Title: Met-Pro

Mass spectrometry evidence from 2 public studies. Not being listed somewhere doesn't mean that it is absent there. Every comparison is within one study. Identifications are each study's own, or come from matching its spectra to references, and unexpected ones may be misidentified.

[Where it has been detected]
small intestine lumen (microbial community with Homo sapiens): 1 study
stool (microbial community with Homo sapiens): 1 study

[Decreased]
colorectal cancer vs healthy controls, in human feces: 2.2-fold (n=30)